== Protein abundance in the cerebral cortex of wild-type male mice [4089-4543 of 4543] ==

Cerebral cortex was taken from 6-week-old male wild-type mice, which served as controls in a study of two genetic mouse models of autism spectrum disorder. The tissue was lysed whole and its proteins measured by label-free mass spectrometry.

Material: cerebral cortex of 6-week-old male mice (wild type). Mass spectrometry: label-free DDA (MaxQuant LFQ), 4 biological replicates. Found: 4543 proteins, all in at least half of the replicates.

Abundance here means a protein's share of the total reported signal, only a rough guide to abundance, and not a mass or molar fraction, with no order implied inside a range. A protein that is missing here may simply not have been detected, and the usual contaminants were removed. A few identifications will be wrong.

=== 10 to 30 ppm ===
Symbol	Description
Abcf3	ATP-binding cassette sub-family F member 3
Ablim3	Actin-binding LIM protein 3
Ace	Angiotensin-converting enzyme
Adcy3	Adenylate cyclase type 3
Ago1	Protein argonaute-1
Agps	Alkyldihydroxyacetonephosphate synthase, peroxisomal
Alg1	Chitobiosyldiphosphodolichol beta-mannosyltransferase
Anapc5	Anaphase-promoting complex subunit 5
Ankh	Mineralization regulator ANKH
Ankrd63	Ankyrin repeat domain-containing protein 63
Arid1a	AT-rich interactive domain-containing protein 1A
Arih2	E3 ubiquitin-protein ligase ARIH2
Arl2	ADP-ribosylation factor-like protein 2
Arl5a/Arl5b/Arl5c	ADP-ribosylation factor-like protein 5A
Bag2	BAG family molecular chaperone regulator 2
Bnip1	Vesicle transport protein SEC20
Bzw2	eIF5-mimic protein 1
C2cd5	C2 domain-containing protein 5
Cdk5r2	Cyclin-dependent kinase 5 activator 2
Cept1	Choline/ethanolaminephosphotransferase 1
Cers2	Ceramide synthase 2
Chn2	Beta-chimaerin
Cnot2	CCR4-NOT transcription complex subunit 2
Cnpy4	Protein canopy homolog 4
Cntn3	Contactin-3
Cntnap5a	Contactin-associated protein like 5-1
Commd10	COMM domain-containing protein 10
Commd5	COMM domain-containing protein 5
Commd6	COMM domain-containing protein 6
Commd7	COMM domain-containing protein 7
Coq10b	Coenzyme Q-binding protein COQ10 homolog B, mitochondrial
Crnkl1	Crooked neck-like protein 1
Csad	Cysteine sulfinic acid decarboxylase
Csk	Tyrosine-protein kinase CSK
Csnk1g2	Casein kinase I isoform gamma-2
Ctnnbl1	Beta-catenin-like protein 1
Ctps2	CTP synthase 2
Dennd5b	DENN domain-containing protein 5B
Desi1	Desumoylating isopeptidase 1
Dnajc10	DnaJ homolog subfamily C member 10
Dpm3	Dolichol-phosphate mannosyltransferase subunit 3
Dpp7	Dipeptidyl peptidase 2
Dusp14	Dual specificity protein phosphatase 14
Dusp15	Dual specificity protein phosphatase 15
Eif1b	Eukaryotic translation initiation factor 1b
Eif4e2	Eukaryotic translation initiation factor 4E type 2
Elac2	Zinc phosphodiesterase ELAC protein 2
Elp4	Elongator complex protein 4
Elp6	Elongator complex protein 6
Endog	Endonuclease G, mitochondrial
Fam13c	Protein FAM13C
Fam3c	Protein FAM3C
Fez1	Fasciculation and elongation protein zeta-1
Fgfr1op2	FGFR1 oncogene partner 2 homolog
Fhip2a	FHF complex subunit HOOK interacting protein 2A
Fuom	Fucose mutarotase
Fyttd1	UAP56-interacting factor
Galt	Galactose-1-phosphate uridylyltransferase
Gatc	Glutamyl-tRNA(Gln) amidotransferase subunit C, mitochondrial
Gba1	Lysosomal acid glucosylceramidase
Gns	N-acetylglucosamine-6-sulfatase
Grip1	Glutamate receptor-interacting protein 1
Hdac5/Hdac9	Histone deacetylase 5
Hexim1	Protein HEXIM1
Hp	Haptoglobin
Hscb	Iron-sulfur cluster co-chaperone protein HscB
Igsf9b	Protein turtle homolog B
Ikbkg	NF-kappa-B essential modulator
Ip6k1	Inositol hexakisphosphate kinase 1
Ipo11	Importin-11
Islr2	Immunoglobulin superfamily containing leucine-rich repeat protein 2
Itch	E3 ubiquitin-protein ligase Itchy
Jakmip1	Janus kinase and microtubule-interacting protein 1
Jph4	Junctophilin-4
Kcnt1	Potassium channel subfamily T member 1
Kyat1	Kynurenine--oxoglutarate transaminase 1
Kyat3	Kynurenine--oxoglutarate transaminase 3
Lamtor4	Ragulator complex protein LAMTOR4
Lemd3	Inner nuclear membrane protein Man1
Lingo2	Leucine-rich repeat and immunoglobulin-like domain-containing nogo receptor-interacting protein 2
Lmf2	Lipase maturation factor 2
Lrrfip1	Leucine-rich repeat flightless-interacting protein 1
Maea	E3 ubiquitin-protein transferase MAEA
Maged1	Melanoma-associated antigen D1
Mbd3	Methyl-CpG-binding domain protein 3
Meak7	MTOR-associated protein MEAK7
Mief1	Mitochondrial dynamics protein MID51
Mipep	Mitochondrial intermediate peptidase
Mlip	Muscular LMNA-interacting protein
Mrpl14	Large ribosomal subunit protein uL14m
Mrpl17	Large ribosomal subunit protein bL17m
Mrpl28	Large ribosomal subunit protein bL28m
Mrpl38	Large ribosomal subunit protein mL38
Mrps26	Small ribosomal subunit protein mS26
Mrps30	Large ribosomal subunit protein mL65
Mta2	Metastasis-associated protein MTA2
Naaa	N-acylethanolamine-hydrolyzing acid amidase
Ncbp2	Nuclear cap-binding protein subunit 2
Ndufaf7	Protein arginine methyltransferase NDUFAF7, mitochondrial
Ngly1	Peptide-N(4)-(N-acetyl-beta-glucosaminyl)asparagine amidase
Nhp2	H/ACA ribonucleoprotein complex subunit 2
Nhsl2	NHS-like protein 2
Nqo1	NAD(P)H dehydrogenase [quinone] 1
Nubpl	Iron-sulfur cluster transfer protein NUBPL
Nudt16	U8 snoRNA-decapping enzyme
Nudt4	Diphosphoinositol polyphosphate phosphohydrolase 2
Nufip2	FMR1-interacting protein NUFIP2
Numa1	Nuclear mitotic apparatus protein 1
Ogfod1	Prolyl 3-hydroxylase OGFOD1
Otud6b	Deubiquitinase OTUD6B
Oxnad1	Oxidoreductase NAD-binding domain-containing protein 1
Pacs2	Phosphofurin acidic cluster sorting protein 2
Parl	Presenilin-associated rhomboid-like protein, mitochondrial
Pcbd1	Pterin-4-alpha-carbinolamine dehydratase
Pcid2	PCI domain-containing protein 2
Pcmtd1	Protein-L-isoaspartate O-methyltransferase domain-containing protein 1
Pfkfb2	6-phosphofructo-2-kinase/fructose-2,6-bisphosphatase 2
Phospho1	Phosphoethanolamine/phosphocholine phosphatase
Pianp	PILR alpha-associated neural protein
Plekho2	Pleckstrin homology domain-containing family O member 2
Pofut1	GDP-fucose protein O-fucosyltransferase 1
Poglut1	Protein O-glucosyltransferase 1
Polr2b	DNA-directed RNA polymerase II subunit RPB2
Ppp1r13b	Apoptosis-stimulating of p53 protein 1
Prkab1	5'-AMP-activated protein kinase subunit beta-1
Prp4k	Serine/threonine-protein kinase PRP4 homolog
Prpf4	U4/U6 small nuclear ribonucleoprotein Prp4
Psmg2	Proteasome assembly chaperone 2
Ptdss2	Phosphatidylserine synthase 2
Ptgs1	Prostaglandin G/H synthase 1
Pxn	Paxillin
Pycard	Apoptosis-associated speck-like protein containing a CARD
Q8WUR0	Protein C19orf12 homolog
Ranbp6	Ran-binding protein 6
Rap2c	Ras-related protein Rap-2c
Rbm10	RNA-binding protein 10
Rmnd1	Required for meiotic nuclear division protein 1 homolog
Rpap3	RNA polymerase II-associated protein 3
Rprd1b	Regulation of nuclear pre-mRNA domain-containing protein 1B
Rps6ka5	Ribosomal protein S6 kinase alpha-5
Rwdd4	RWD domain-containing protein 4
Sap18	Histone deacetylase complex subunit SAP18
Scfd2	Sec1 family domain-containing protein 2
Scly	Selenocysteine lyase
Sdhaf2	Succinate dehydrogenase assembly factor 2, mitochondrial
Sdk2	Protein sidekick-2
Sec11c	Signal peptidase complex catalytic subunit SEC11C
Sec16a	Protein transport protein Sec16A
Sec61a1	Protein transport protein Sec61 subunit alpha isoform 1
Serinc1	Serine incorporator 1
Serpinc1	Antithrombin-III
Sidt1	SID1 transmembrane family member 1
Slc25a16	Solute carrier family 25 member 16
Slc25a19	Mitochondrial thiamine pyrophosphate carrier
Slc25a40	Mitochondrial glutathione transporter SLC25A40
Slc7a2	Cationic amino acid transporter 2
Smad3/Smad2/Smad9	Mothers against decapentaplegic homolog 3
Smarca4	SWI/SNF-related matrix-associated actin-dependent regulator of chromatin subfamily A member 4
Smndc1	Survival of motor neuron-related-splicing factor 30
Sorcs3	VPS10 domain-containing receptor SorCS3
Sos1/Sos2	Son of sevenless homolog 1
Spata2	Spermatogenesis-associated protein 2
Spock1	Testican-1
Stat1	Signal transducer and activator of transcription 1
Stat5b	Signal transducer and activator of transcription 5B
Stx17	Syntaxin-17
Stx5	Syntaxin-5
Sytl2	Synaptotagmin-like protein 2
Tab1	TGF-beta-activated kinase 1 and MAP3K7-binding protein 1
Tacc2	Transforming acidic coiled-coil-containing protein 2
Tango2	Transport and Golgi organization 2 homolog
Tax1bp1	Tax1-binding protein 1 homolog
Tbc1d13	TBC1 domain family member 13
Tbcc	Tubulin-specific chaperone C
Tenm1	Teneurin-1
Thtpa	Thiamine-triphosphatase
Timmdc1	Complex I assembly factor TIMMDC1, mitochondrial
Tmcc2	Transmembrane and coiled-coil domains protein 2
Tmem106b	Transmembrane protein 106B
Tmem214	Transmembrane protein 214
Tmub1	Transmembrane and ubiquitin-like domain-containing protein 1
Tpmt	Thiopurine S-methyltransferase
Trappc14	Trafficking protein particle complex subunit 14
Tspyl4	Testis-specific Y-encoded-like protein 4
Ttbk1	Tau-tubulin kinase 1
Tyro3	Tyrosine-protein kinase receptor TYRO3
Ubap2	Ubiquitin-associated protein 2
Ube2g2	Ubiquitin-conjugating enzyme E2 G2
Ubtd2/Ubtd1	Ubiquitin domain-containing protein 2
Ubxn7	UBX domain-containing protein 7
Uprt	Uracil phosphoribosyltransferase homolog
Vars2	Valine--tRNA ligase, mitochondrial
Vps39	Vam6/Vps39-like protein
Vps8	Vacuolar protein sorting-associated protein 8 homolog
Wdr20	WD repeat-containing protein 20
Wdr91	WD repeat-containing protein 91
Wrnip1	ATPase WRNIP1
Xpot	Exportin-T
Xpr1	Solute carrier family 53 member 1
Yme1l1	ATP-dependent zinc metalloprotease YME1L1
Ythdc2	3'-5' RNA helicase YTHDC2
Ythdf2	YTH domain-containing family protein 2
Znf365	Protein ZNF365

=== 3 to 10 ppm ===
Gene	Description
Abca2	ATP-binding cassette sub-family A member 2
Abhd17a	Alpha/beta hydrolase domain-containing protein 17A
Abtb3	Ankyrin repeat- and BTB/POZ domain-containing protein 3
Acvr1b	Activin receptor type-1B
Adarb1	Double-stranded RNA-specific editase 1
Adcy8	Adenylate cyclase type 8
Adpgk	ADP-dependent glucokinase
Agtpbp1	Cytosolic carboxypeptidase 1
Ahi1	Jouberin
Alpl	Alkaline phosphatase, tissue-nonspecific isozyme
Ankib1	Ankyrin repeat and IBR domain-containing protein 1
Ankrd13d	Ankyrin repeat domain-containing protein 13D
Ankrd17	Ankyrin repeat domain-containing protein 17
Ano10	Anoctamin-10
Anxa4	Annexin A4
Aqr	RNA helicase aquarius
Arhgap33	Rho GTPase-activating protein 33
Arhgef17	Rho guanine nucleotide exchange factor 17
Arhgef6	Rho guanine nucleotide exchange factor 6
Ark2n	Protein ARK2N
Atp11b	Phospholipid-transporting ATPase IF
Atpaf2	ATP synthase mitochondrial F1 complex assembly factor 2
B3gat3	Galactosylgalactosylxylosylprotein 3-beta-glucuronosyltransferase 3
Bag1	BAG family molecular chaperone regulator 1
Bltp1	Bridge-like lipid transfer protein family member 1
Bnip3	BCL2/adenovirus E1B 19 kDa protein-interacting protein 3
Bud31	Protein BUD31 homolog
C9orf72	Guanine nucleotide exchange factor C9orf72 homolog
Cab39l	Calcium-binding protein 39-like
Casp3	Caspase-3
Cdh6	Cadherin-6
Cdh8	Cadherin-8
Cdip1	Cell death-inducing p53-target protein 1
Cdk5r1	Cyclin-dependent kinase 5 activator 1
Cdk9	Cyclin-dependent kinase 9
Cdkn2aip	CDKN2A-interacting protein
Chga	Chromogranin-A
Ckm	Creatine kinase M-type
Clip3	CAP-Gly domain-containing linker protein 3
Cnnm2	Metal transporter CNNM2
Cnot10	CCR4-NOT transcription complex subunit 10
Cnr1	Cannabinoid receptor 1
Cnst	Consortin
Commd1	COMM domain-containing protein 1
Cpsf2	Cleavage and polyadenylation specificity factor subunit 2
Crppa	D-ribitol-5-phosphate cytidylyltransferase
Cth	Cystathionine gamma-lyase
Ctif	CBP80/20-dependent translation initiation factor
Ctr9	RNA polymerase-associated protein CTR9 homolog
Ctsz	Cathepsin Z
Ctu2	Cytoplasmic tRNA 2-thiolation protein 2
Cybc1	Cytochrome b-245 chaperone 1
Cyp2d26	Cytochrome P450 2D26
Dcx	Neuronal migration protein doublecortin
Ddx21	Nucleolar RNA helicase 2
Dennd1a	DENN domain-containing protein 1A
Dennd4b	DENN domain-containing protein 4B
Dhx29	ATP-dependent RNA helicase DHX29
Disp2	Protein dispatched homolog 2
Dnajb14	DnaJ homolog subfamily B member 14
Dnajc27	DnaJ homolog subfamily C member 27
Dock1	Dedicator of cytokinesis protein 1
Dph5	Diphthine methyl ester synthase
Dvl1	Segment polarity protein dishevelled homolog DVL-1
Dym	Dymeclin
Edc3	Enhancer of mRNA-decapping protein 3
Ehd2	EH domain-containing protein 2
Eif2b1	Translation initiation factor eIF2B subunit alpha
Elfn1	Protein ELFN1
Enpp2	Autotaxin
Epg5	Ectopic P granules protein 5 homolog
Epha5	Ephrin type-A receptor 5
Ephb6	Ephrin type-B receptor 6
Eps8	Epidermal growth factor receptor kinase substrate 8
Exd2	Exonuclease 3'-5' domain-containing protein 2
Fbln5	Fibulin-5
Fbxl15	F-box/LRR-repeat protein 15
Fbxl20	F-box/LRR-repeat protein 20
Fcho2	F-BAR domain only protein 2
Frmd4a	FERM domain-containing protein 4A
Galnt16	Polypeptide N-acetylgalactosaminyltransferase 16
Gdpd5	Glycerophosphodiester phosphodiesterase domain-containing protein 5
Gh1	Somatotropin
Glmn	Glomulin
Gls2	Glutaminase liver isoform, mitochondrial
Golga5	Golgin subfamily A member 5
Gpc5	Glypican-5
Gprasp1	G-protein coupled receptor-associated sorting protein 1
Gprin3	G protein-regulated inducer of neurite outgrowth 3
Grm8	Metabotropic glutamate receptor 8
Grn	Progranulin
Gstm2/Gstm4	Glutathione S-transferase Mu 2
Hap1	Huntingtin-associated protein 1
Hars2	Histidine--tRNA ligase, mitochondrial
Hddc2	5'-deoxynucleotidase HDDC2
Hdgfl2	Hepatoma-derived growth factor-related protein 2
Hmgb3	High mobility group protein B3
Homer3	Homer protein homolog 3
Hs1bp3	HCLS1-binding protein 3
Hs2st1	Heparan sulfate 2-O-sulfotransferase 1
Il6st	Interleukin-6 receptor subunit beta
Ilkap	Integrin-linked kinase-associated serine/threonine phosphatase 2C
Itgam	Integrin alpha-M
Itpk1	Inositol-tetrakisphosphate 1-kinase
Jmy	Junction-mediating and -regulatory protein
Kcnn2	Small conductance calcium-activated potassium channel protein 2
Kctd21	BTB/POZ domain-containing protein KCTD21
Kctd4	BTB/POZ domain-containing protein KCTD4
Kctd8	BTB/POZ domain-containing protein KCTD8
Kifc2	Kinesin-like protein KIFC2
Ksr2	Kinase suppressor of Ras 2
Lama2	Laminin subunit alpha-2
Larp6	La-related protein 6
Lbr	Delta(14)-sterol reductase LBR
Lpin2	Phosphatidate phosphatase LPIN2
Lrrc4	Leucine-rich repeat-containing protein 4
Lrrc75a	Leucine-rich repeat-containing protein 75A
Mal	Myelin and lymphocyte protein
Mapk11	Mitogen-activated protein kinase 11
Mars2	Methionine--tRNA ligase, mitochondrial
Matn4	Matrilin-4
Mcf2l	Guanine nucleotide exchange factor DBS
Mef2d	Myocyte-specific enhancer factor 2D
Megf9	Multiple epidermal growth factor-like domains protein 9
Mertk	Tyrosine-protein kinase Mer
Mest	Mesoderm-specific transcript protein
Mfge8	Lactadherin
Mllt11	Protein AF1q
Mmaa	Methylmalonic aciduria type A homolog, mitochondrial
Mon1a	Vacuolar fusion protein MON1 homolog A
Mrpl20	Large ribosomal subunit protein bL20m
Mrpl49	Large ribosomal subunit protein mL49
Mrpl55	Large ribosomal subunit protein mL55
Mrps28	Small ribosomal subunit protein bS1m
Mrps7	Small ribosomal subunit protein uS7m
Mtmr12	Myotubularin-related protein 12
Mtmr6	Phosphatidylinositol-3,5-bisphosphate 3-phosphatase MTMR6
Mtus2	Microtubule-associated tumor suppressor candidate 2 homolog
Mup18/Mup1/Mup6/…	Major urinary protein 18
Myl6b	Myosin light chain 6B
Myo1c	Unconventional myosin-Ic
Naa30	N-alpha-acetyltransferase 30
Ndc1	Nucleoporin NDC1
Nrbf2	Nuclear receptor-binding factor 2
Nudt16l1	Tudor-interacting repair regulator protein
Nup58	Nucleoporin p58/p45
Nxf1	Nuclear RNA export factor 1
Nxph2/Nxph1	Neurexophilin-2
Nyap2	Neuronal tyrosine-phosphorylated phosphoinositide-3-kinase adapter 2
Os9	Protein OS-9
Osbpl9	Oxysterol-binding protein-related protein 9
Osgep	tRNA N6-adenosine threonylcarbamoyltransferase
Pals1	Protein PALS1
Pcif1	mRNA (2'-O-methyladenosine-N(6)-)-methyltransferase
Pcp4l1	Purkinje cell protein 4-like protein 1
Pcsk1	Neuroendocrine convertase 1
Pelp1	Proline-, glutamic acid- and leucine-rich protein 1
Phldb1	Pleckstrin homology-like domain family B member 1
Pik3ca	Phosphatidylinositol 4,5-bisphosphate 3-kinase catalytic subunit alpha isoform
Pik3r2	Phosphatidylinositol 3-kinase regulatory subunit beta
Pja2	E3 ubiquitin-protein ligase Praja-2
Pkn1	Serine/threonine-protein kinase N1
Pla2g6	85/88 kDa calcium-independent phospholipase A2
Pld2	Phospholipase D2
Plekha1	Pleckstrin homology domain-containing family A member 1
Plekhg5	Pleckstrin homology domain-containing family G member 5
Plg	Plasminogen
Plpp6	Polyisoprenoid diphosphate/phosphate phosphohydrolase PLPP6
Plscr3	Phospholipid scramblase 3
Pnck	Calcium/calmodulin-dependent protein kinase type 1B
Ppp1r3f	Protein phosphatase 1 regulatory subunit 3F
Prkcz	Protein kinase C zeta type
Prss12	Neurotrypsin
Psmg1	Proteasome assembly chaperone 1
Pxk	PX domain-containing protein kinase-like protein
Q3UE31	Uncharacterized protein KIAA0930 homolog
Qrich1	Transcriptional regulator QRICH1
Ranbp10	Ran-binding protein 10
Rapgefl1	Rap guanine nucleotide exchange factor-like 1
Rars2	Probable arginine--tRNA ligase, mitochondrial
Rbm4b/Rbm4	RNA-binding protein 4B
Rdh13	Retinol dehydrogenase 13
Rem2	GTP-binding protein REM 2
Rgs8	Regulator of G-protein signaling 8
Rit2	GTP-binding protein Rit2
Rnf31	E3 ubiquitin-protein ligase RNF31
Rps6ka3	Ribosomal protein S6 kinase alpha-3
Rsl1d1	Ribosomal L1 domain-containing protein 1
Rundc3b	RUN domain-containing protein 3B
Samd14	Sterile alpha motif domain-containing protein 14
Samhd1	Deoxynucleoside triphosphate triphosphohydrolase SAMHD1
Sbno1	Protein strawberry notch homolog 1
Scaf8/Scaf4	SR-related and CTD-associated factor 8
Scrib	Protein scribble homolog
Sec24a	Protein transport protein Sec24A
Serpinb8	Serpin B8
Serpinf2	Alpha-2-antiplasmin
Shisa6	Protein shisa-6
Slc20a1	Sodium-dependent phosphate transporter 1
Slc24a3	Sodium/potassium/calcium exchanger 3
Smchd1	Structural maintenance of chromosomes flexible hinge domain-containing protein 1
Smpdl3a	Cyclic GMP-AMP phosphodiesterase SMPDL3A
Sntb2	Beta-2-syntrophin
Snx32	Sorting nexin-32
Sorcs1	VPS10 domain-containing receptor SorCS1
Ssbp2/Ssbp3	Single-stranded DNA-binding protein 2
Stx18	Syntaxin-18
Supt6h	Transcription elongation factor SPT6
Susd2	Sushi domain-containing protein 2
Tbl1xr1	F-box-like/WD repeat-containing protein TBL1XR1
Tex2	Testis-expressed protein 2
Timm8b	Mitochondrial import inner membrane translocase subunit Tim8 B
Tmem70	Transmembrane protein 70, mitochondrial
Trip12	E3 ubiquitin-protein ligase TRIP12
Tspan14	Tetraspanin-14
Ttc39b	Tetratricopeptide repeat protein 39B
Txnl4a	Thioredoxin-like protein 4A
Ubp1	Upstream-binding protein 1
Ubr1	E3 ubiquitin-protein ligase UBR1
Ulk3	Serine/threonine-protein kinase ULK3
Unc5a	Netrin receptor UNC5A
Usp8	Ubiquitin carboxyl-terminal hydrolase 8
Vldlr	Very low-density lipoprotein receptor
Vps37a	Vacuolar protein sorting-associated protein 37A
Wasf2	Actin-binding protein WASF2
Washc1	WASH complex subunit 1
Washc3	WASH complex subunit 3
Wbp11	WW domain-binding protein 11
Wwp1	NEDD4-like E3 ubiquitin-protein ligase WWP1
Xpnpep3	Xaa-Pro aminopeptidase 3
Yod1	Ubiquitin thioesterase OTU1
Zc3h14	Zinc finger CCCH domain-containing protein 14
Zfand2b	AN1-type zinc finger protein 2B
Znf622	Cytoplasmic 60S subunit biogenesis factor ZNF622
Znfx1	NFX1-type zinc finger-containing protein 1

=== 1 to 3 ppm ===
Gene name	Name
Atg2a	Autophagy-related protein 2 homolog A
Ca8	Carbonic anhydrase-related protein
Cog5	Conserved oligomeric Golgi complex subunit 5
Gan	Gigaxonin
Gcc2	GRIP and coiled-coil domain-containing protein 2
Ighm	Immunoglobulin heavy constant mu
Impdh1	Inosine-5'-monophosphate dehydrogenase 1
Itih4	Inter alpha-trypsin inhibitor, heavy chain 4
Lama5	Laminin subunit alpha-5
Mapk14	Mitogen-activated protein kinase 14
Ntmt1	N-terminal Xaa-Pro-Lys N-methyltransferase 1
Pcyt1b	Choline-phosphate cytidylyltransferase B
Rwdd2a	RWD domain-containing protein 2A
Sin3a	Paired amphipathic helix protein Sin3a
Stmn3	Stathmin-3
Tcof1	Treacle protein
Th	Tyrosine 3-monooxygenase